# TG 16:0_18:0_21:0

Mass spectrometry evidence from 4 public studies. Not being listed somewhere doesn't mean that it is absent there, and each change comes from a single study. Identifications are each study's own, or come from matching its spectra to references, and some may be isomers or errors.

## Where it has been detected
- Angus cells (Canis lupus familiaris) — 1 study
- C2 cells (Canis lupus familiaris) — 1 study
- CMT27 cells (Canis lupus familiaris) — 1 study
- adrenal gland (Mus musculus) — 1 study
- brown adipose tissue (Mus musculus) — 1 study
- perigonadal white adipose tissue (Mus musculus) — 1 study
- blood plasma (Rattus norvegicus) — 1 study

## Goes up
- blood plasma of rats fed a high-fat diet vs blood plasma of rats fed a low-fat control diet | high-fat diet vs low-fat control diet, before meal | 1.6x (n=10)